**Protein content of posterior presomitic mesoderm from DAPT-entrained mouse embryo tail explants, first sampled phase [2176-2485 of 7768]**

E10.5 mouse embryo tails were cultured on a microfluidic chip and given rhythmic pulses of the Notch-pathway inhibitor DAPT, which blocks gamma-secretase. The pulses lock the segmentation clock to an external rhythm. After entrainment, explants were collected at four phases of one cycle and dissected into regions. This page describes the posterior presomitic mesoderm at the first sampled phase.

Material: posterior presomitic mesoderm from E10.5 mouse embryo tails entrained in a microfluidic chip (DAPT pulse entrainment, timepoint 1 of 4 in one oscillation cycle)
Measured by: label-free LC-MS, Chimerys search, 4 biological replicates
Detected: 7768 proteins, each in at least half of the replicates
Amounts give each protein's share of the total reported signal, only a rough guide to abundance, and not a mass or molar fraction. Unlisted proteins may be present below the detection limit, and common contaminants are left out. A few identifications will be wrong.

Map2k4 [Q543X6]; 48 ppm
Mrpl11 [Q9CQF0]; 48 ppm
Rbpj [P31266]; 48 ppm
Pcbp4 [A0A0R4J044]; 48 ppm
Vwa8 [Q8CC88]; 48 ppm
Zcchc8 [Q9CYA6]; 48 ppm
Ptcd3 [Q14C51]; 48 ppm
Rala [P63321]; 48 ppm
Gpatch8 [A2A6A1]; 48 ppm
Atp5k [Q5EBI8]; 48 ppm
Dll3 [O88516]; 48 ppm
Thoc7 [Q7TMY4]; 48 ppm
Zwint [Q9CQU5]; 48 ppm
Ccnb1 [Q3TFV6]; 47 ppm
Cux1 [H3BKF6]; 47 ppm
Rbm15b [Q6PHZ5]; 47 ppm
Osbp [Q3B7Z2]; 47 ppm
ATP8 [A0A141CM32]; 47 ppm
Yars2 [Q8BYL4]; 47 ppm
Wdr48 [Q8BH57]; 47 ppm
Bcat2 [Q3ULU3]; 47 ppm
Cth [Q8VCN5]; 47 ppm
Eny2 [Q9JIX0]; 47 ppm
Adam10 [O35598]; 47 ppm
Trmt1l [A0A0R4J0U8]; 47 ppm
Ppp1r10 [Q80W00]; 47 ppm
Cbfb [Q08024]; 47 ppm
Eef1e1 [Q9D1M4]; 47 ppm
Dock9 [F8VPN7]; 47 ppm
Ca2 [P00920]; 47 ppm
Rab3gap1 [Q3UYK8]; 47 ppm
Bax [Q544Z6]; 47 ppm
Chmp5 [Q9D7S9]; 47 ppm
Gnaq [P21279]; 47 ppm
Mrpl39 [Q9JKF7]; 47 ppm
Hbb-bs [A8DUK4]; 46 ppm
Rab6a [P35279]; 46 ppm
Gabpa [Q00422]; 46 ppm
Cep55 [Q8BT07]; 46 ppm
Zw10 [O54692]; 46 ppm
Akt1 [P31750]; 46 ppm
Dync1li2 [Q6PDL0]; 46 ppm
Hdac6 [Q8CGC3]; 46 ppm
Igfbp2 [P47877]; 46 ppm
Snx27 [Q3UHD6]; 46 ppm
Prim1 [P20664]; 46 ppm
Cgn [E9QMC1]; 46 ppm
Rps19bp1 [Q8C6B9]; 46 ppm
Cgnl1 [Q6AW69]; 46 ppm
Cul4a [Q3TCH7]; 46 ppm
Ror2 [Q3TZP9]; 46 ppm
Kat7 [Q5SVQ0]; 46 ppm
Pwp2 [Q8BU03]; 46 ppm
Ankle2 [Q6P1H6]; 46 ppm
Nrbp1 [Q3TCW5]; 46 ppm
Gfus [Q5HZI6]; 46 ppm
H2ax [P27661]; 46 ppm
Pals2 [B9EHZ5]; 46 ppm
Nup43 [P59235]; 46 ppm
Iqgap2 [Q3UQ44]; 46 ppm
Ufc1 [Q9CR09]; 46 ppm
Spout1 [Q3UHX9]; 45 ppm
Qki [Q9QYS9]; 45 ppm
Exosc5 [Q9CRA8]; 45 ppm
Cwc22 [Q8C5N3]; 45 ppm
Rheb [Q921J2]; 45 ppm
Rtca [A0A1S6GWI5]; 45 ppm
Smad3 [Q8BUN5]; 45 ppm
Trappc3 [O55013]; 45 ppm
Paip1 [F6Y616]; 45 ppm
Tubgcp3 [P58854]; 45 ppm
Ints15 [Q8BGA7]; 45 ppm
Mia2 [E9PY90]; 45 ppm
Ptgis [O35074]; 45 ppm
Nudt16l1 [Q8VHN8]; 45 ppm
Nub1 [A0A0G2JGQ4]; 45 ppm
Vapb [Q8BH80]; 45 ppm
Morc2a [Q69ZX6]; 45 ppm
Rpa3 [Q9CQ71]; 45 ppm
Timm8b [P62077]; 45 ppm
Phf14 [G5E8S0]; 45 ppm
Czib [Q8BHG2]; 45 ppm
Tax1bp1 [Q3UKC1]; 45 ppm
Mrps9 [A0A1S6GWG5]; 45 ppm
Polr1c [A1L3C2]; 45 ppm
Nip7 [Q9CXK8]; 45 ppm
Mrpl45 [Q9D0Q7]; 45 ppm
Hspb1 [Q545F4]; 44 ppm
Gcc2 [Q8CHG3]; 44 ppm
Cnot9 [Q9JKY0]; 44 ppm
Cdh1 [A0A0R4IZW5]; 44 ppm
Glrx5 [Q80Y14]; 44 ppm
Gm10653 [Q3V2B9]; 44 ppm
Os9 [Q8K2C7]; 44 ppm
Dynlrb1 [A2AVR9]; 44 ppm
Nmd3 [Q99L48]; 44 ppm
Mrpl24 [Q9CQ06]; 44 ppm
Mthfd2 [P18155]; 44 ppm
Cpd [O89001]; 44 ppm
Dctn3 [Q9Z0Y1]; 44 ppm
Inppl1 [Q6P549]; 44 ppm
Fbln2 [P37889]; 44 ppm
As3mt [Q91WU5]; 44 ppm
Frzb [P97401]; 44 ppm
Acsl4 [Q9QUJ7]; 44 ppm
Tbc1d8b [A3KGB4]; 44 ppm
Ccdc86 [Q9JJ89]; 44 ppm
Ado [Q6PDY2]; 44 ppm
Shc1 [P98083]; 44 ppm
Atp6v1h [Q8BVE3]; 44 ppm
Prkar2a [Q8K1M3]; 44 ppm
Cwc15 [Q9JHS9]; 44 ppm
Slc16a1 [P53986]; 44 ppm
Fkbp2 [P45878]; 44 ppm
Vcam1 [P29533]; 44 ppm
Trim24 [Q64127]; 44 ppm
Mpst [Q99J99]; 44 ppm
Timm29 [Q8BGX2]; 44 ppm
Pold2 [O35654]; 43 ppm
Tex10 [Q3URQ0]; 43 ppm
Pgm2 [Q7TSV4]; 43 ppm
Agfg1 [A0A087WR52]; 43 ppm
Bcat1 [Q3TKJ1]; 43 ppm
Rabggta [Q3UIH7]; 43 ppm
Nup188 [Q6ZQH8]; 43 ppm
Adprs [Q8CG72]; 43 ppm
Grn [Q3U9N4]; 43 ppm
Zc3hc1 [Q80YV2]; 43 ppm
Gosr2 [O35166]; 43 ppm
Tmx1 [Q8VBT0]; 43 ppm
Tor1aip1 [Q921T2]; 43 ppm
Mtor [Q9JLN9]; 43 ppm
Sec11a [D3YTS1]; 43 ppm
Lypla1 [P97823]; 43 ppm
Acp1 [Q4VAI2]; 43 ppm
Ctsl [P06797]; 43 ppm
Plk1 [Q3TPZ2]; 43 ppm
Ak4 [Q9WUR9]; 43 ppm
Letm1 [Q9Z2I0]; 43 ppm
Wls [Q6DID7]; 43 ppm
Ephb2 [P54763]; 43 ppm
Gpsm1 [Q6IR34]; 43 ppm
Smarcc2 [Q6PDG5]; 43 ppm
Limd2 [Q8BGB5]; 43 ppm
Fyttd1 [Q91Z49]; 43 ppm
Pdcl3 [Q8BVF2]; 43 ppm
Ing3 [Q8VEK6]; 43 ppm
Uqcr10 [Q5NCJ9]; 43 ppm
Golga2 [E9PUQ5]; 43 ppm
Svil [A0A1B0GS91]; 43 ppm
Dll1 [Q61483]; 42 ppm
Frem2 [Q1XGY5]; 42 ppm
Mtr [A6H5Y3]; 42 ppm
Smad5 [P97454]; 42 ppm
Cdc123 [Q8CII2]; 42 ppm
Mvd [Q99JF5]; 42 ppm
Cpox [P36552]; 42 ppm
Mrps5 [Q99N87]; 42 ppm
Atf1 [P81269]; 42 ppm
Exosc9 [Q9JHI7]; 42 ppm
Scaf8 [Q6DID3]; 42 ppm
Sacm1l [Q9EP69]; 42 ppm
Arhgef40 [Q3UPH7]; 42 ppm
Xpo4 [A0A0R4J254]; 42 ppm
Pak4 [Q8BTW9]; 42 ppm
Atp1b3 [P97370]; 42 ppm
Cip2a [D3Z7B5]; 42 ppm
Pdhx [Q8BKZ9]; 42 ppm
Obi1 [G3X8V5]; 42 ppm
Ccdc71 [Q8VEG0]; 42 ppm
Prpf39 [E9QJV4]; 42 ppm
Elp4 [Q9ER73]; 42 ppm
Rbm5 [Q91YE7]; 42 ppm
Sec24b [Q80ZX0]; 42 ppm
Nme7 [Q9QXL8]; 42 ppm
Farp1 [F8VPU2]; 42 ppm
Akr1e2 [Q9DCT1]; 42 ppm
Hpf1 [Q8CFE2]; 42 ppm
Imp4 [Q8VHZ7]; 42 ppm
Tbc1d13 [Q8R3D1]; 42 ppm
Ncbp3 [Q8BZR9]; 42 ppm
Ccdc88a [Q5SNZ0]; 42 ppm
Cops7b [Q8BV13]; 42 ppm
Gtf2f2 [Q8R0A0]; 42 ppm
Trio [Q0KL02]; 42 ppm
Spag9 [B8X349]; 42 ppm
Sbno1 [B2RRI2]; 42 ppm
Otud4 [B2RRE7]; 42 ppm
Prkar2b [P31324]; 42 ppm
Rps27l [Q6ZWY3]; 41 ppm
Poglut2 [Q9JHP7]; 41 ppm
Etfdh [Q921G7]; 41 ppm
Gpkow [Q56A08]; 41 ppm
Utp6 [Q8VCY6]; 41 ppm
Cnpy3 [Q9DAU1]; 41 ppm
Thoc3 [Q8VE80]; 41 ppm
Hbs1l [Q69ZS7]; 41 ppm
Jmjd6 [B2WTI2]; 41 ppm
Tcf12 [Q61286]; 41 ppm
Eefsec [Q9JHW4]; 41 ppm
Parg [O88622]; 41 ppm
Xpot [A0A1W2P7Q6]; 41 ppm
Fis1 [Q9CQ92]; 41 ppm
Hoxc10 [P31257]; 41 ppm
Ints11 [Q9CWS4]; 41 ppm
Pmvk [Q9D1G2]; 41 ppm
Thyn1 [Q91YJ3]; 41 ppm
Ppp1cb [P62141]; 41 ppm
Bag3 [A6H663]; 41 ppm
Smad4 [P97471]; 41 ppm
Gusb [P12265]; 41 ppm
Dock6 [A0A1L1SQR4]; 41 ppm
Inpp5f [Q8CDA1]; 41 ppm
Rbm27 [Q5SFM8]; 41 ppm
Rnaseh2a [Q9CWY8]; 41 ppm
Krr1 [Q8BGA5]; 41 ppm
Neo1 [E9QK04]; 41 ppm
Mapre2 [Q8R001]; 41 ppm
Mcrip1 [Q3UGS4]; 41 ppm
Naa35 [Q6PHQ8]; 41 ppm
AW551984 [Q8BGF0]; 41 ppm
Noc3l [Q8VI84]; 41 ppm
Notch1 [Q01705]; 41 ppm
Tbc1d17 [Q3UDU6]; 41 ppm
Ccdc93 [Q7TQK5]; 41 ppm
Stk38 [Q91VJ4]; 41 ppm
Ccdc8 [D3YZV8]; 41 ppm
Ddx56 [Q5SVX3]; 41 ppm
Mre11a [Q3URU4]; 41 ppm
Gtf3c2 [D3Z7I0]; 40 ppm
Hspa13 [Q8BM72]; 40 ppm
Gtf2e1 [Q9D0D5]; 40 ppm
Fhl3 [Q9R059]; 40 ppm
Ank3 [G5E8K5]; 40 ppm
Vcpip1 [Q80T83]; 40 ppm
Specc1l [A0A0R4J0J8]; 40 ppm
Ap2s1 [P62743]; 40 ppm
Mex3a [G3UYU0]; 40 ppm
Slc12a2 [E9QM38]; 40 ppm
Psph [Q99LS3]; 40 ppm
Sptlc1 [O35704]; 40 ppm
Rbbp9 [A2AN96]; 40 ppm
Smndc1 [Q8BGT7]; 40 ppm
0610010K14Rik [D3Z687]; 40 ppm
Eloa [Q8CB77]; 40 ppm
Fnbp1l [E9PUK3]; 40 ppm
Psme3ip1 [Q91WE2]; 40 ppm
Tsen34 [Q8BMZ5]; 40 ppm
Brd2 [Q7JJ13]; 40 ppm
Eif2b5 [Q8CHW4]; 40 ppm
Htt [G3X9H5]; 40 ppm
C6EQJ5 – ASL1/3110003A17Rik fusion protein; 40 ppm
Irs1 [P35569]; 40 ppm
Arhgef1 [E9PUF7]; 40 ppm
Rnf214 [Q8BFU3]; 40 ppm
Pml [Q60953]; 40 ppm
Sco2 [Q8VCL2]; 40 ppm
Aaas [P58742]; 40 ppm
Gbf1 [Q6DFZ1]; 40 ppm
Srgap2 [Q91Z67]; 40 ppm
Serf2 [P84102]; 40 ppm
Ube2c [Q9D1C1]; 40 ppm
Arhgef12 [F8VQN6]; 40 ppm
Mrps30 [Q9D0G0]; 40 ppm
Prim2 [P33610]; 40 ppm
Trmt5 [Q9D0C4]; 40 ppm
Dera [Q91YP3]; 39 ppm
Tbl2 [Q9R099]; 39 ppm
Upf2 [A2AT37]; 39 ppm
Srbd1 [F8WGW3]; 39 ppm
Kifc1 [Q9QWT9]; 39 ppm
Znrd2 [P56873]; 39 ppm
Akap9 [E9QQ10]; 39 ppm
Mrps7 [Q80X85]; 39 ppm
Zcchc3 [Q8BPK2]; 39 ppm
Ufl1 [Q8CCJ3]; 39 ppm
Tma16 [Q9CR02]; 39 ppm
Add3 [Q9QYB5]; 39 ppm
Nid1 [P10493]; 39 ppm
Tacc3 [Q99LH8]; 39 ppm
Patz1 [Q5NBY9]; 39 ppm
Prrc1 [Q3UPH1]; 39 ppm
Usp48 [A2ALR9]; 39 ppm
Ivns1abp [Q920Q8]; 39 ppm
Sun2 [Q8BJS4]; 39 ppm
Mrps27 [Q8BK72]; 39 ppm
Clasp2 [Q08EB6]; 39 ppm
Faf2 [Q3TDN2]; 39 ppm
Phldb2 [Q8K1N2]; 39 ppm
Xrn1 [F8VQ87]; 39 ppm
Uap1 [Q3TAD4]; 39 ppm
Mrps35 [A0A0R4J0L6]; 39 ppm
Trmt112 [Q5M8M3]; 39 ppm
Smarca1 [Q6PGB8]; 39 ppm
Ankrd17 [Q99NH0]; 39 ppm
Naxe [Q8K4Z3]; 39 ppm
Ndufb9 [Q9CQJ8]; 39 ppm
Akap12 [B2RRE0]; 39 ppm
Pex10 [B1AUE5]; 39 ppm
Ero1a [Q8R180]; 39 ppm
Emg1 [Q542P8]; 39 ppm
Nsa2 [Q9CR47]; 38 ppm
Setd1a [E9PYH6]; 38 ppm
Ndufs6 [P52503]; 38 ppm
Ankfy1 [Q810B6]; 38 ppm
Atox1 [O08997]; 38 ppm
Smyd2 [Q8R5A0]; 38 ppm
Dpysl4 [A0A0R4J1N0]; 38 ppm
Haus7 [Q8BKT8]; 38 ppm
Cryz [P47199]; 38 ppm